== coro1cb Coronin in Danio rerio ==

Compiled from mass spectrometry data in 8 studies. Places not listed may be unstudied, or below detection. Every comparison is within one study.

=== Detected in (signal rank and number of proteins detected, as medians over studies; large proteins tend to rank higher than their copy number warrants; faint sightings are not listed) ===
telencephalon [#230 of 700 (1 study)]
tectum and habenula [#410 of 720 (1 study)]
embryo [#1100 of 4600 (2 studies, 800 to 1400)]
larva [#1500 of 6000 (1 study)]
eye [#1700 of 2700 (1 study)]
sperm [#2300 of 4700 (1 study)]
ventricle [#3100 of 5000 (1 study)]
larval trunk [#3300 of 5700 (1 study)]